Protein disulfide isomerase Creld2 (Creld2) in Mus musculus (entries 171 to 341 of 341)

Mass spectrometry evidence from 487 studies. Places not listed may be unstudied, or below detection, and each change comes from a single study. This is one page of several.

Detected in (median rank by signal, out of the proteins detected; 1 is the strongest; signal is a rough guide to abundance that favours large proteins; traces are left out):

bone marrow inflammatory monocytes; #2900 of 6700 (1 study)
subcutaneous adipose tissue; #3400 of 8700 (1 study)
iKras PDAC cells; #2600 of 5100 (1 study)
epididymal white adipose tissue; #2700 of 5500 (4 studies, 1600 to 3500)
spinal cord neural stem cells; #2700 of 5400 (1 study)
hepatoma cells; #3400 of 8600 (1 study)
bone marrow monocytes; #2400 of 4100 (1 study)
synovial fluid cells; #2100 of 3100 (1 study)
cortical neurons; #2900 of 6000 (5 studies, 2300 to 3200)
neocortex; #2700 of 5100 (1 study)
CLU177 cells; #2500 of 4100 (1 study)
Hoxb8-derived neutrophils; #2400 of 3900 (1 study)
C2C12 cells; #3000 of 6100 (2 studies, 1500 to 4500)
spleen B cells; #3000 of 5900 (2 studies, 2700 to 3300)
calvarial osteoblasts; #2700 of 4800 (1 study)
glomeruli; #3900 of 9700 (1 study)
immortalized macrophages; #2800 of 4900 (1 study)
kidney; #3000 of 5900 (15 studies, middle half 2500 to 3400)
neuroblastoma tumor; #3600 of 8200 (2 studies, 2400 to 4800)
embryo head; #3400 of 7400 (1 study)
hematopoietic progenitor cells; #3300 of 6600 (1 study)
skeletal muscle; #3500 of 7500 (2 studies, 2300 to 4800)
osteoclasts; #2400 of 3400 (1 study)
subcutaneous white adipose tissue; #3200 of 6100 (3 studies, 2900 to 3800)
blastocyst; #2900 of 5100 (2 studies, 1800 to 4100)
cerebral cortex; #3400 of 6700 (4 studies, 2500 to 5400)
brown adipose tissue; #3200 of 6000 (3 studies, 2700 to 3600)
morula; #2700 of 4300 (2 studies, 2300 to 3200)
cortico-hippocampal neurons; #2600 of 3800 (1 study)
preCFU-E bone marrow progenitors; #2800 of 4400 (1 study)
cortical GFP-negative cells; #2900 of 4700 (1 study)
head; #3200 of 5800 (1 study)
cortex; #3400 of 6700 (1 study)
distal colon; #3300 of 6000 (1 study)
hippocampus; #3500 of 6700 (4 studies, 3200 to 4600)
preMegE bone marrow progenitors; #2800 of 4200 (1 study)
thalamus; #4000 of 8800 (1 study)
BV-2 cells; #3400 of 6200 (3 studies, 1500 to 3500)
astrocytes; #3600 of 6800 (2 studies, 3000 to 4200)
retinal progenitor cells; #3000 of 4700 (1 study)
preosteoclasts; #3200 of 5600 (1 study)
glomerular endothelial cells; #2800 of 4000 (1 study)
intestinal crypts; #2800 of 4100 (1 study)
proximal colon; #3400 of 5900 (1 study)
liver endothelial cells; #2800 of 4100 (1 study)
striatum; #3900 of 7700 (2 studies, 3300 to 4500)
prefrontal cortex; #3500 of 6200 (1 study)
glomerulus; #3500 of 6100 (3 studies, 1600 to 3900)
heart left ventricle; #3200 of 5000 (1 study)
calvaria; #3100 of 4600 (1 study)
heart; #3500 of 6000 (4 studies, 330 to 3900)
LM3 cells; #3500 of 5800 (1 study)
cerebellum; #3900 of 6600 (3 studies, 3000 to 4000)
soleus muscle; #3300 of 4800 (1 study)
paw skin; #4000 of 6900 (2 studies, 3700 to 4200)
spinal cord stem cell cultures; #3400 of 4900 (1 study)
blood myeloid cells; #3700 of 6000 (1 study)
muscle stem cells; #3700 of 5900 (2 studies, 3300 to 4100)
dorsal root ganglion; #4300 of 7900 (3 studies, 2700 to 5100)
gonadal adipose tissue; #3900 of 6400 (1 study)
Th17 cells; #3900 of 6000 (1 study)
brain; #4100 of 6600 (13 studies, middle half 3200 to 4600)
B cells; #4200 of 6800 (2 studies, 3900 to 4500)
B16-F10 cells; #4600 of 7400 (1 study)
adipose tissue; #4500 of 6500 (1 study)
spinal cord; #4700 of 6900 (1 study)
forebrain; #5200 of 7600 (1 study)

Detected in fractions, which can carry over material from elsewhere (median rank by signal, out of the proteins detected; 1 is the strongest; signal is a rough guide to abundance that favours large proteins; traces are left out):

RAW264.7 cells, extracellular vesicles; #140 of 930 (1 study)
mesothelial cells, membranes; #480 of 6000 (1 study)
M1 myeloid leukemia cells, cell surface; #210 of 990 (1 study)
bone marrow, membranes; #650 of 8500 (1 study)
small intestinal epithelial cells, membranes; #660 of 6400 (1 study)
cancer-associated fibroblasts, culture medium; #520 of 3400 (1 study)
primary hepatocytes, culture medium; #490 of 2900 (1 study)
splenic dendritic cells, intracellular compartment; #370 of 1500 (1 study)
small intestinal epithelial cells, cytosol; #1100 of 4900 (1 study)
gonadal white adipocytes, culture medium; #1300 of 6900 (1 study)
hepatic stellate cells, membranes; #1100 of 3900 (1 study)
mesothelial cells, cytosol; #1200 of 4200 (1 study)
liver, cytoplasm; #1800 of 6600 (1 study)

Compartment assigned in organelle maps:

endoplasmic reticulum; cortical neurons, primary neurons
endoplasmic reticulum and golgi apparatus; E14TG2a cells

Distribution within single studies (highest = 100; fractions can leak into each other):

liver 100, kidney 30, brain 20
lung 100, spleen 31, thymus 20, kidney 18
MII oocytes 100, late 1-cell embryo 90, late 2-cell embryo 90, 4-cell embryo 85, down to blastocyst 16
BV-2 cells 100, cultured microglia 73, microglia 39
liver 100, kidney 43, brain 25
liver 100, small intestine 88, large intestine 66, kidney 61, down to brain 32
septum 100, tectum 70, striatum 65, frontal cortex 60, down to olfactory bulb 49
fractions of 4T1 cells: motile vesicles 100, blebbisomes 10, 2800 g pellet 4, large extracellular vesicles 3

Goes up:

LPS + IL-4 stimulation vs naive [primary B cells from mouse lymph nodes, activated in culture]: 5.7× (n=3)
activated vs naive [primary B cells from mouse lymph nodes]: 1.6× (n=3)
LPS and IL-4 (24 h) vs naive [CD19+ B cells sorted from lymph nodes of adult C57BL/6 mice]: 2.7× (n=3)
TLR9 ligand added vs none, in wild-type B cells stimulated with anti-IgM and anti-CD40 [splenic CD23+ B cells from mice, purified and stimulated in vitro]: 1.5× (n=4)
TLR9 ligand added vs none, in Rock1 knockout B cells stimulated with anti-IgM and anti-CD40 [splenic CD23+ B cells from mice, purified and stimulated in vitro]: 1.5× (n=4)
anti-CD40 + IL-4 (40 h) vs naive [B cells purified from lymph nodes of adult C57BL/6 mice]: 2.3× (n=3)
anti-IgM + anti-CD40 + IL-4 (40 h) vs naive [B cells purified from lymph nodes of adult C57BL/6 mice]: 2.4× (n=3)
anti-IgM + IL-4 (40 h) vs naive [B cells purified from lymph nodes of adult C57BL/6 mice]: 2.1× (n=3)
chronic inflammation vs control, in CD11b-low precursors [Ly6C-high CD11b-low monocytes (homeostatic osteoclast precursors) sorted from bone marrow of mice]: 1.5× (n=4)
Emc3 knockout vs floxed control [brown adipose tissue of mice]: 2.7× (n=3)
AICAR (0.5 mM, 6 h) vs untreated [conditioned serum-free medium of differentiated C2C12 myotubes]: 1.7× (n=5)
CD3/CD28 activation for 24 h vs non-stimulated, empty vector [primary CD4+ T cells from mice transduced with an empty vector]: 2× (n=4)
CD3/CD28 activation for 48 h vs non-stimulated, empty vector [primary CD4+ T cells from mice transduced with an empty vector]: 2.7× (n=4)
Ant2 knockout vs wild type [CD8 T cells from spleen of mice]: quantified only in Ant2 knockout (n=5)
wild-type C. rodentium-attached cells (6 dpi) vs uninfected [EpCAM+ colonic epithelial cells sorted from distal colon of C57BL/6 mice]: 1.9× (n=3)
CRM12 C. rodentium-attached cells (6 dpi) vs uninfected [EpCAM+ colonic epithelial cells sorted from distal colon of C57BL/6 mice]: 1.9× (n=3)
lysolecithin lesion at 7 dpi vs no injection [corpus callosum of mice]: 1.7× (n=4)
lysolecithin lesion at 14 dpi vs no injection [corpus callosum of mice]: 1.6× (n=5)
CYLD-deficient vs wild-type, day 3 of reprogramming [mouse embryonic fibroblasts and early iPSC colonies during reprogramming with Yamanaka factors]: 1.6× (n=3)
heterozygous Chchd10 mutant knock-in vs wild type [heart tissue of mice]: 1.8× (n=4)
Pam3CSK4 (100 ng/mL, 6 h) vs untreated [immortalized bone-marrow-derived macrophages from mice]: 1.7× (n=3)
extracellular Kdo2-lipid A (1 ng/mL, 24 h) vs untreated [immortalized bone-marrow-derived macrophages from mice]: 1.9× (n=3)
transfected Kdo2-lipid A (1 ng/mL, 24 h) vs untreated [immortalized bone-marrow-derived macrophages from mice]: 2.1× (n=3)
Pam3CSK4 priming then transfected Kdo2-lipid A vs untreated [immortalized bone-marrow-derived macrophages from mice]: 2.2× (n=3)
Pam3CSK4 priming then transfected lipid IVa vs untreated [immortalized bone-marrow-derived macrophages from mice]: 2× (n=3)
LPS (6 h) vs untreated [immortalized mouse macrophages (wild type)]: 1.6× (n=3)
LPS (24 h) vs untreated [immortalized mouse macrophages (wild type)]: 1.7× (n=3)
LPS (24 h) vs untreated, in MARCKS knockout cells [immortalized mouse macrophages with CRISPR MARCKS knockout]: 1.7× (n=3)
wild-type Citrobacter rodentium infection vs uninfected [intestinal epithelial cells isolated from the colon of mice]: 1.9× (n=2)
DEN-induced tumor vs saline-treated liver [mitochondria isolated from liver of adult C3H/HeJ mice]: 4.2× (n=8)
DEN-induced tumor vs nontumor tissue of DEN-treated mice [mitochondria isolated from liver of adult C3H/HeJ mice]: 2.1× (n=9)
HPRT1 DsiRNA lipid nanoparticles vs no lipid nanoparticles, LDLR knockout [liver of mice]: 2.5× (n=3)
IL-4 vs untreated [cultured primary mouse mast cells]: 1.6× (n=4)
postnatal day 5 vs day 2 [oocytes isolated from mouse ovaries]: 2.9× (n=6)
postnatal day 15 vs day 10 [oocytes isolated from mouse ovaries]: 2.6× (n=6)
postnatal day 21 vs day 15 [oocytes isolated from mouse ovaries]: 1.8× (n=6)
beta-cell Atg7 knockout vs littermate control [islets of Langerhans from young adult mice]: 2.3× (n=3)
IFN-γ and LPS (24 h) vs untreated [mouse RAW264.7 macrophage cell line]: 2.3× (n=3, technical repeats)
Pkp2 conditional knockout vs control [right ventricle of mice]: 1.7× (n=5)
round spermatids vs late diplotene spermatocytes [sorted male germ cells from mouse testis]: 2.1× (n=3)
Tmem232 knockout vs wild type [sperm from the cauda epididymis of 8-week-old male mice]: 1.7× (n=3)
zygotene vs leptotene spermatocytes [sorted male germ cells from mouse testis]: 1.9× (n=3)
proximal tubule megalin deletion vs Cre-negative control, before cardiac arrest and CPR [24 h urine collections from adult LRP2(fl/fl);apoE-Cre mice]: 3.5× (n=2)

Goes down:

8-cell embryo vs 4-cell embryo [mouse oocytes and preimplantation embryos]: 2.3× (n=3)
trametinib plus nintedanib (3 days) vs untreated [secreted proteins in concentrated culture supernatant of mouse 9091 pancreatic cancer cells]: 2.9× (n=3)
trametinib plus nintedanib (7 days) vs untreated [secreted proteins in concentrated culture supernatant of mouse 9091 pancreatic cancer cells]: 1.6× (n=3)
Eif4a1 knockout vs wild type [splenic B cells from Cd23-cre mice activated for 24 h on CD40L-expressing feeder cells with IL-4]: 1.7× (n=3)
MYCi361 vs untreated, both activated [primary B cells from mouse lymph nodes]: 5× (n=3)
blastocyst vs full-grown oocyte [blastocysts from C57BL/6J female x PWK/PhJ male mice, cultured in vitro from 8-cell embryos vs full-grown oocytes of C57BL/6J female mice]: 17× (n=2)
Wnt5a/Wnt5b double knockout vs wild type, both given DSS [blood neutrophils from adult mice with DSS-induced colitis]: 1.7× (n=3)
4 weeks vs 1 week of age [brain of C57BL/6J mice]: 1.6× (n=9)
day 3 vs day 0 of reprogramming, wild-type [mouse embryonic fibroblasts and early iPSC colonies during reprogramming with Yamanaka factors]: 1.5× (n=3)
day 3 vs day 0 of reprogramming, CYLD-deficient [mouse embryonic fibroblasts and early iPSC colonies during reprogramming with Yamanaka factors]: 1.9× (n=3)
Clpp knockout plus Lonp1 knockdown vs control [immortalized mouse embryonic fibroblasts]: 1.6× (n=3)
72 h of epiblast-like cell induction vs untreated [mouse embryonic stem cells (E14TG2a) differentiated towards epiblast-like cells]: 2.6× (n=4)
ischemia-reperfusion injury vs sham, both on methionine-deprived diet [kidney of male mice]: 2.4× (n=3)
postnatal day 1 vs embryonic day 15.5, wild type [whole lenses of postnatal day 1 C57BL/6J mice vs whole lenses of embryonic day 15.5 C57BL/6J mice]: 1.5× (n=3)
postnatal day 30 vs postnatal day 1, wild type [whole lenses of postnatal day 30 C57BL/6J mice vs whole lenses of postnatal day 1 C57BL/6J mice]: 1.6× (n=3)
high-fat diet vs chow diet, both vehicle-treated [liver tissue of adult male C57BL/6N mice on a high-fat diet vs liver tissue of adult male C57BL/6N mice on a chow diet]: 1.5× (n=3)
IMT vs vehicle, both on a chow diet [ultrapure mitochondria isolated from liver of adult male C57BL/6N mice on a chow diet]: 1.9× (n=3)
liver-specific Lonp1 knockout vs wild type [liver of mice]: 2.4× (n=3)
450 mOsm/l medium vs 350 mOsm/l control, both at 37 °C [quiescent primary lung fibroblasts from mice, grown to confluence in culture]: 2.1× (n=2)
32 °C vs 37 °C, both in 350 mOsm/l medium [quiescent primary lung fibroblasts from mice, grown to confluence in culture]: 2.2× (n=2)
Ndufs4 knockout vs non-targeting control [allograft tumors of mouse melanoma cells grown in C57BL/6 mice]: 1.4× (n=4)
tirapazamine-resistant subline (kept in 5 µM tirapazamine) vs parental line [mouse MH22a hepatoma cells]: 1.3× (n=3)
4F mini-oocytes (day 21) vs in vivo fully grown oocytes [oocyte-like cells (mini-oocytes) induced in culture from mouse embryonic stem cells vs fully grown oocytes collected from ovaries of mice]: 3.3× (n=3)
8F mini-oocytes (day 21) vs in vivo fully grown oocytes [oocyte-like cells (mini-oocytes) induced in culture from mouse embryonic stem cells vs fully grown oocytes collected from ovaries of mice]: 4× (n=3)
morula vs 8-cell embryo [mouse oocytes and preimplantation embryos]: 1.7× (n=3)
24 h 2D culture of primary hepatocytes vs whole liver [primary hepatocytes isolated from liver of adult male C57BL/6NTac mice and 2D-cultured vs liver of adult male C57BL/6NTac mice]: 3.9× (n=8)
human aromatase overexpression (AROM+) vs wild type [testis of 11-month-old male mice]: 1.7× (n=3)
Mov10l1 conditional knockout vs littermate control [testes of adult mice]: 2.9× (n=5)
NHWD870 (4 mg/kg, 3 weeks) vs untreated [testis of six-week-old male C57 mice]: 1.5× (n=3)

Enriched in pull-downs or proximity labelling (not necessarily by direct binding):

biotin added vs no biotin, after yeast cell uptake [streptavidin pull-downs from mouse MuTuDC dendritic cells expressing TurboID-IRAP]: quantified only in with biotin (n=4)

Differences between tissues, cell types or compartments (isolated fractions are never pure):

MoVes vs large EVs [extracellular vesicles from mouse 4T1 breast cancer cells]: 29× higher (n=3)
isolated brain endothelial cells vs full brain tissue [Mus musculus]: 4.6× higher (n=4)
distal vs proximal colon epithelium [Mus musculus]: 1.8× lower (n=4)
liver vs brain [Mus musculus]: 5.1× higher (n=2)
liver vs brain [Mus musculus]: 3.9× higher (n=2)
lung vs kidney [Mus musculus]: 3.8× higher (n=3)
thymus vs spleen [Mus musculus]: 1.7× lower (n=3)

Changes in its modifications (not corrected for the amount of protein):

T342 O-GalNAc glycosylation (Q9CYA0): Galnt3 knockout vs wild type [submandibular gland of six-month-old female mice]: 2.4× lower (n=2)